== Sus scrofa Mago homolog, exon junction complex subunit (MAGOH) ==

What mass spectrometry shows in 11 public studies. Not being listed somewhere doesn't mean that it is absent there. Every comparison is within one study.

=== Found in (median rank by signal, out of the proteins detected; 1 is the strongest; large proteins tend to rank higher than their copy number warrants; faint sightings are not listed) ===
  granulosa cells	no. 580 of 4300 (1 study)
  endometrium	no. 1100 of 5100 (1 study)
  cecum	no. 1100 of 3500 (1 study)
  lung	no. 1300 of 4200 (2 studies, 1000 to 1500)
  breast	no. 1100 of 2200 (1 study)
  right atrium	no. 1800 of 5200 (1 study)
  kidney	no. 1500 of 3300 (1 study)
  jejunum	no. 1500 of 3500 (1 study)
  artery	no. 1300 of 2100 (1 study)
  left atrium	no. 2100 of 5200 (1 study)
  ileum	no. 1700 of 3300 (1 study)
  stomach pylorus	no. 1700 of 3000 (1 study)
  proximal colon	no. 1800 of 3500 (1 study)
  right ventricle	no. 2300 of 5000 (1 study)
  left ventricle	no. 2300 of 5000 (1 study)
  heart left ventricle	no. 2000 of 3500 (1 study)
  distal colon	no. 2000 of 3200 (1 study)
  longissimus dorsi muscle	no. 2900 of 5100 (1 study)
  pituitary gland	no. 3800 of 6400 (1 study)

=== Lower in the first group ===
  6 months vs 0 months old, large-body Lijiang pigs, in longissimus dorsi muscle of large-body Lijiang pigs: 4× (n=3)
  6 months vs 0 months old, small-body Lijiang pigs, in longissimus dorsi muscle of small-body Lijiang pigs: 2× (n=3)